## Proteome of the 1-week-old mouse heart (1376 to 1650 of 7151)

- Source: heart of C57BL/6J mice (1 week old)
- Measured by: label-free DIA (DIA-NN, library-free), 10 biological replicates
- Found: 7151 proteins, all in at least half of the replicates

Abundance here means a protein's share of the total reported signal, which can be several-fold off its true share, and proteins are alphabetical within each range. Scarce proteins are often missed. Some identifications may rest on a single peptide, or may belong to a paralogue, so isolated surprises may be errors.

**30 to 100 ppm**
gene	accession	name
Abcb6	Q9DC29	ATP-binding cassette sub-family B member 6
Abcd3	P55096	ATP-binding cassette sub-family D member 3
Abce1	P61222	ATP-binding cassette sub-family E member 1
Abcf1	Q6P542	ATP-binding cassette sub-family F member 1
Abhd11	Q8K4F5	sn-1-specific diacylglycerol lipase ABHD11
Aco1	P28271	Cytoplasmic aconitate hydratase
Acot9	Q9R0X4	Acyl-coenzyme A thioesterase 9, mitochondrial
Actl6a	Q9Z2N8	Actin-like protein 6A
Add3	Q9QYB5	Gamma-adducin
Adhfe1	Q8R0N6	Hydroxyacid-oxoacid transhydrogenase, mitochondrial
Afg2a	Q3UMC0	ATPase family gene 2 protein homolog A
Agk	Q9ESW4	Acylglycerol kinase, mitochondrial
Akap12	Q9WTQ5	A-kinase anchor protein 12
Akr7a2	Q8CG76	Aflatoxin B1 aldehyde reductase member 2
Alad	P10518	Delta-aminolevulinic acid dehydratase
Ankrd31	A0A140LI88	Ankyrin repeat domain-containing protein 31
Anp32e	P97822	Acidic leucine-rich nuclear phosphoprotein 32 family member E
Anxa4	P97429	Annexin A4
Ap1m1	P35585	AP-1 complex subunit mu-1
Ap2a1	P17426	AP-2 complex subunit alpha-1
Ap2a2	P17427	AP-2 complex subunit alpha-2
Apoh	Q01339	Beta-2-glycoprotein 1
Arhgef7	Q9ES28	Rho guanine nucleotide exchange factor 7
Arpc5l	Q9D898	Actin-related protein 2/3 complex subunit 5-like protein
Bag6	Q9Z1R2	Large proline-rich protein BAG6
Bax	Q07813	Apoptosis regulator BAX
Bcap31	Q61335	B-cell receptor-associated protein 31
Bckdhb	Q6P3A8	2-oxoisovalerate dehydrogenase subunit beta, mitochondrial
Bclaf1	Q8K019	Bcl-2-associated transcription factor 1
Bzw1	Q9CQC6	eIF5-mimic protein 2
Cad	B2RQC6	Multifunctional protein CAD
Capza1	P47753	F-actin-capping protein subunit alpha-1
Casp3	P70677	Caspase-3
Cast	P51125	Calpastatin
Cbx1	P83917	Chromobox protein homolog 1
Cbx3	P23198	Chromobox protein homolog 3
Cdh13	Q9WTR5	Cadherin-13
Cdipt	Q8VDP6	CDP-diacylglycerol--inositol 3-phosphatidyltransferase
Cdk16	Q04735	Cyclin-dependent kinase 16
Cdv3	Q4VAA2	Protein CDV3
Celf2	Q9Z0H4	CUGBP Elav-like family member 2
Chchd4	Q8VEA4	Mitochondrial intermembrane space import and assembly protein 40
Chd4	Q6PDQ2	Chromodomain-helicase-DNA-binding protein 4
Cirbp	P60824	Cold-inducible RNA-binding protein
Clint1	Q99KN9	Clathrin interactor 1
Cltrn	Q9ESG4	Collectrin
Cmc2	Q8K199	COX assembly mitochondrial protein 2 homolog
Cnih4	Q9CX13	Protein cornichon homolog 4
Cnpy2	Q9QXT0	Protein canopy homolog 2
Cope	O89079	Coatomer subunit epsilon
Cops2	P61202	COP9 signalosome complex subunit 2
Cops3	O88543	COP9 signalosome complex subunit 3
Cpne3	Q8BT60	Copine-3
Cpox	P36552	Oxygen-dependent coproporphyrinogen-III oxidase, mitochondrial
Cpsf6	Q6NVF9	Cleavage and polyadenylation specificity factor subunit 6
Csde1	Q91W50	Cold shock domain-containing protein E1
Csnk2a1	Q60737	Casein kinase II subunit alpha
Csnk2b	P67871	Casein kinase II subunit beta
Csrp2	P97314	Cysteine and glycine-rich protein 2
Ctps1	P70698	CTP synthase 1
Ctsz	Q9WUU7	Cathepsin Z
Cyb5r1	Q9DB73	NADH-cytochrome b5 reductase 1
Cygb	Q9CX80	Cytoglobin
Cyrib	Q921M7	CYFIP-related Rac1 interactor B
Dad1	P61804	Dolichyl-diphosphooligosaccharide--protein glycosyltransferase subunit DAD1
Dap3	Q9ER88	Small ribosomal subunit protein mS29
Dcn	P28654	Decorin
Dctn3	Q9Z0Y1	Dynactin subunit 3
Ddx39a	Q8VDW0	ATP-dependent RNA helicase DDX39A
Dek	Q7TNV0	Protein DEK
Dhrs1	Q99L04	Dehydrogenase/reductase SDR family member 1
Dhrs11	Q3U0B3	Dehydrogenase/reductase SDR family member 11
Dhx15	O35286	ATP-dependent RNA helicase DHX15
Dnajb4	Q9D832	DnaJ homolog subfamily B member 4
Dnajc11	Q5U458	DnaJ homolog subfamily C member 11
Dnhd1	D3Z2X2	Dynein heavy chain domain-containing protein 1
Dpp3	Q99KK7	Dipeptidyl peptidase 3
Efhd2	Q9D8Y0	EF-hand domain-containing protein D2
Eftud2	O08810	116 kDa U5 small nuclear ribonucleoprotein component
Ehbp1l1	Q99MS7	EH domain-binding protein 1-like protein 1
Eif2a	Q8BJW6	Eukaryotic translation initiation factor 2A
Eif3h	Q91WK2	Eukaryotic translation initiation factor 3 subunit H
Eif3m	Q99JX4	Eukaryotic translation initiation factor 3 subunit M
Eif4g2	Q62448	Eukaryotic translation initiation factor 4 gamma 2
Eif6	O55135	Eukaryotic translation initiation factor 6
Eln	P54320	Elastin
Emd	O08579	Emerin
Emilin1	Q99K41	EMILIN-1
Ephb3	P54754	Ephrin type-B receptor 3
Erp44	Q9D1Q6	Endoplasmic reticulum resident protein 44
Fam136a	Q9CR98	Protein FAM136A
Fam193b	Q3U2K0	Protein FAM193B
Fgb	Q8K0E8	Fibrinogen beta chain
Fhod3	Q76LL6	FH1/FH2 domain-containing protein 3
Fkbp8	O35465	Peptidyl-prolyl cis-trans isomerase FKBP8
Gcn1	E9PVA8	Stalled ribosome sensor GCN1
Gk	Q64516	Glycerol kinase
Gls	D3Z7P3	Glutaminase kidney isoform, mitochondrial
Gnas	Q6R0H7	Guanine nucleotide-binding protein G(s) subunit alpha isoforms XLas
Gorasp2	Q99JX3	Golgi reassembly-stacking protein 2
Gpd1l	Q3ULJ0	Glycerol-3-phosphate dehydrogenase 1-like protein
Gpx7	Q99LJ6	Glutathione peroxidase 7
Grb2	Q60631	Growth factor receptor-bound protein 2
Grn	P28798	Progranulin
Gspt1	Q8R050	Eukaryotic peptide chain release factor GTP-binding subunit ERF3A
Gtf2i	Q9ESZ8	General transcription factor II-I
Hdhd2	Q3UGR5	Haloacid dehalogenase-like hydrolase domain-containing protein 2
Hnrnpul1	Q8VDM6	Heterogeneous nuclear ribonucleoprotein U-like protein 1
Hoxd9	P28357	Homeobox protein Hox-D9
Hsbp1	Q9CQZ1	Heat shock factor-binding protein 1
Hsd17b12	O70503	Very-long-chain 3-oxoacyl-CoA reductase
Huwe1	Q7TMY8	E3 ubiquitin-protein ligase HUWE1
Icam2	P35330	Intercellular adhesion molecule 2
Ifitm3	Q9CQW9	Interferon-induced transmembrane protein 3
Igkc	P01837	Immunoglobulin kappa constant
Ipo7	Q9EPL8	Importin-7
Iqgap1	Q9JKF1	Ras GTPase-activating-like protein IQGAP1
Isca2	Q9DCB8	Iron-sulfur cluster assembly 2 homolog, mitochondrial
Isoc2a	P85094	Isochorismatase domain-containing protein 2A
Itga1	Q3V3R4	Integrin alpha-1
Kpna6	O35345	Importin subunit alpha-7
Krt19	P19001	Keratin, type I cytoskeletal 19
Lamp1	P11438	Lysosome-associated membrane glycoprotein 1
Lamtor2	Q9JHS3	Ragulator complex protein LAMTOR2
Lin7c	O88952	Protein lin-7 homolog C
Lrrc47	Q505F5	Leucine-rich repeat-containing protein 47
Lsm3	P62311	U6 snRNA-associated Sm-like protein LSm3
Lsm8	Q6ZWM4	U6 snRNA-associated Sm-like protein LSm8
Ltbp4	Q8K4G1	Latent-transforming growth factor beta-binding protein 4
Luc7l2	Q7TNC4	Putative RNA-binding protein Luc7-like 2
Lyn	P25911	Tyrosine-protein kinase Lyn
Lypla2	Q9WTL7	Acyl-protein thioesterase 2
Lyrm4	Q8K215	LYR motif-containing protein 4
Malt1	Q2TBA3	Mucosa-associated lymphoid tissue lymphoma translocation protein 1 homolog
Manf	Q9CXI5	Mesencephalic astrocyte-derived neurotrophic factor
Map7d1	A2AJI0	MAP7 domain-containing protein 1
Marchf6	Q6ZQ89	E3 ubiquitin-protein ligase MARCHF6
Mbd1	Q9Z2E2	Methyl-CpG-binding domain protein 1
Mccc1	Q99MR8	Methylcrotonoyl-CoA carboxylase subunit alpha, mitochondrial
Mcm2	P97310	DNA replication licensing factor MCM2
Mcm3	P25206	DNA replication licensing factor MCM3
Mcts1	Q9DB27	Malignant T-cell-amplified sequence 1
Mecr	Q9DCS3	Enoyl-[acyl-carrier-protein] reductase, mitochondrial
Mfap5	Q9QZJ6	Microfibrillar-associated protein 5
Mgam	A0A571BF69	Maltase-glucoamylase
Mlec	Q6ZQI3	Malectin
Mlycd	Q99J39	Malonyl-CoA decarboxylase, mitochondrial
Mmut	P16332	Methylmalonyl-CoA mutase, mitochondrial
Mrpl18	Q9CQL5	Large ribosomal subunit protein uL18m
Mrpl23	O35972	Large ribosomal subunit protein uL23m
Mrpl37	Q921S7	Large ribosomal subunit protein mL37
Mrpl53	Q9D1H8	Large ribosomal subunit protein mL53
Mrps15	Q9DC71	Small ribosomal subunit protein uS15m
Mrps23	Q8VE22	Small ribosomal subunit protein mS23
Mrps28	Q9CY16	Small ribosomal subunit protein bS1m
Mrps5	Q99N87	Small ribosomal subunit protein uS5m
Msi2	Q920Q6	RNA-binding protein Musashi homolog 2
mt-Nd2	P03893	NADH-ubiquinone oxidoreductase chain 2
Muc16	A0A140LJ72	Mucin 16
Myg1	Q9JK81	MYG1 exonuclease
Myo1d	Q5SYD0	Unconventional myosin-Id
Naa15	Q80UM3	N-alpha-acetyltransferase 15, NatA auxiliary subunit
Nans	Q99J77	N-acetylneuraminate-9-phosphate synthase
Napa	Q9DB05	Alpha-soluble NSF attachment protein
Ndufaf2	Q59J78	NADH dehydrogenase [ubiquinone] 1 alpha subcomplex assembly factor 2
Nenf	Q9CQ45	Neudesin
Nes	Q6P5H2	Nestin
Nfs1	Q9Z1J3	Cysteine desulfurase
Nit2	Q9JHW2	Omega-amidase NIT2
Nmt1	O70310	Glycylpeptide N-tetradecanoyltransferase 1
Nt5c2	Q3V1L4	Cytosolic purine 5'-nucleotidase
Nt5dc2	A0A2I3BR81	5'-nucleotidase domain-containing 2
Nucb1	Q02819	Nucleobindin-1
Numa1	E9Q7G0	Nuclear mitotic apparatus protein 1
Nup205	A0A0J9YUD5	Nucleoporin 205
Opa3	Q505D7	Optic atrophy 3 protein homolog
Oxnad1	Q8VE38	Oxidoreductase NAD-binding domain-containing protein 1
P3h1	Q3V1T4	Prolyl 3-hydroxylase 1
Palld	Q9ET54	Palladin
Parvb	Q9ES46	Beta-parvin
Pcyt1a	P49586	Choline-phosphate cytidylyltransferase A
Pdk4	O70571	[Pyruvate dehydrogenase (acetyl-transferring)] kinase isozyme 4, mitochondrial
Pecam1	Q08481	Platelet endothelial cell adhesion molecule
Pex19	Q8VCI5	Peroxisomal biogenesis factor 19
Pfdn1	Q9CWM4	Prefoldin subunit 1
Pgrmc1	O55022	Membrane-associated progesterone receptor component 1
Pitrm1	Q8K411	Presequence protease, mitochondrial
Pmm2	Q9Z2M7	Phosphomannomutase 2
Por	P37040	NADPH--cytochrome P450 reductase
Ppm1a	P49443	Protein phosphatase 1A
Ppme1	Q8BVQ5	Protein phosphatase methylesterase 1
Ppp1r12a	Q9DBR7	Protein phosphatase 1 regulatory subunit 12A
Ppp1r7	Q3UM45	Protein phosphatase 1 regulatory subunit 7
Prdm11	A2AGX3	PR domain-containing protein 11
Prkaca	P05132	cAMP-dependent protein kinase catalytic subunit alpha
Prkar1b	P12849	cAMP-dependent protein kinase type I-beta regulatory subunit
Prmt5	Q8CIG8	Protein arginine N-methyltransferase 5
Prpf8	Q99PV0	Pre-mRNA-processing-splicing factor 8
Psmd9	Q9CR00	26S proteasome non-ATPase regulatory subunit 9
Ptbp2	Q91Z31	Polypyrimidine tract-binding protein 2
Pxdn	Q3UQ28	Peroxidasin homolog
Pycr2	Q922Q4	Pyrroline-5-carboxylate reductase 2
Q3TEI4	Q3TEI4	Uncharacterized protein C15orf39 homolog
Rab21	P35282	Ras-related protein Rab-21
Rbbp9	O88851	Serine hydrolase RBBP9
Rbm14	Q8C2Q3	RNA-binding protein 14
Rbm39	Q8VH51	RNA-binding protein 39
Rcn1	Q05186	Reticulocalbin-1
Rcsd1	Q3UZA1	CapZ-interacting protein
Rer1	Q9CQU3	Protein RER1
Rheb	Q921J2	GTP-binding protein Rheb
Rhot2	Q8JZN7	Mitochondrial Rho GTPase 2
Rpl39	P62892	Large ribosomal subunit protein eL39
Rras	P10833	Ras-related protein R-Ras
Ruvbl2	Q9WTM5	RuvB-like 2
Sae1	Q9R1T2	SUMO-activating enzyme subunit 1
Sec13	Q9D1M0	Protein SEC13 homolog
Serpina1b	P22599	Alpha-1-antitrypsin 1-2
Serpinb9	O08797	Leukocyte elastase inhibitor
Sf1	Q64213	Splicing factor 1
Sgcb	P82349	Beta-sarcoglycan
Sgcg	P82348	Gamma-sarcoglycan
Sh3gl1	Q62419	Endophilin-A2
Slc2a4	P14142	Solute carrier family 2, facilitated glucose transporter member 4
Snap23	O09044	Synaptosomal-associated protein 23
Snrnp200	Q6P4T2	U5 small nuclear ribonucleoprotein 200 kDa helicase
Snrpa1	P57784	U2 small nuclear ribonucleoprotein A'
Snta1	Q61234	Alpha-1-syntrophin
Sntb2	Q61235	Beta-2-syntrophin
Snx2	Q9CWK8	Sorting nexin-2
Spcs2	Q9CYN2	Signal peptidase complex subunit 2
Srm	Q64674	Spermidine synthase
Srrm2	Q8BTI8	Serine/arginine repetitive matrix protein 2
Srsf10	Q9R0U0	Serine/arginine-rich splicing factor 10
Stbd1	Q8C7E7	Starch-binding domain-containing protein 1
Strn	O55106	Striatin
Stx12	Q9ER00	Syntaxin-12
Sumo1	P63166	Small ubiquitin-related modifier 1
Syngr1	O55100	Synaptogyrin-1
Tars1	Q9D0R2	Threonine--tRNA ligase 1, cytoplasmic
Thada	A8C756	tRNA (32-2'-O)-methyltransferase regulator THADA
Tjp1	P39447	Tight junction protein 1
Tm9sf2	P58021	Transmembrane 9 superfamily member 2
Tm9sf3	Q9ET30	Transmembrane 9 superfamily member 3
Tmem126a	Q9D8Y1	Transmembrane protein 126A
Tmem14c	Q9CQN6	Transmembrane protein 14C
Tmem182	B2RVY9	Transmembrane protein 182
Tmod3	Q9JHJ0	Tropomodulin-3
Tmx1	Q8VBT0	Thioredoxin-related transmembrane protein 1
Tmx2	Q9D710	Thioredoxin-related transmembrane protein 2
Tmx4	Q8C0L0	Thioredoxin-related transmembrane protein 4
Tom1	O88746	Target of Myb1 membrane trafficking protein
Tomm6	Q9CQN3	Mitochondrial import receptor subunit TOM6 homolog
Top2b	Q64511	DNA topoisomerase 2-beta
Tpd52l2	Q9CYZ2	Tumor protein D54
Trdn	E9Q9K5	Triadin
Tsc22d1	P62500	TSC22 domain family protein 1
Tsc22d4	Q9EQN3	TSC22 domain family protein 4
Tst	P52196	Thiosulfate sulfurtransferase
Tubal3	Q3UX10	Tubulin alpha chain-like 3
Tubg1	P83887	Tubulin gamma-1 chain
Ube2z	Q3UE37	Ubiquitin-conjugating enzyme E2 Z
Ubfd1	Q78JW9	Ubiquitin domain-containing protein UBFD1
Ubqln1	Q8R317	Ubiquilin-1
Ufc1	Q9CR09	Ubiquitin-fold modifier-conjugating enzyme 1
Ufd1	P70362	Ubiquitin recognition factor in ER-associated degradation protein 1
Ufm1	P61961	Ubiquitin-fold modifier 1
Upf1	Q9EPU0	Regulator of nonsense transcripts 1
Uso1	Q9Z1Z0	General vesicular transport factor p115
Utrn	E9Q6R7	Utrophin
Vapb	Q9QY76	Vesicle-associated membrane protein-associated protein B
Vars1	Q9Z1Q9	Valine--tRNA ligase
Vrk2	Q8BN21	Serine/threonine-protein kinase VRK2
Yars1	Q91WQ3	Tyrosine--tRNA ligase, cytoplasmic
Znf207	Q9JMD0	BUB3-interacting and GLEBS motif-containing protein ZNF207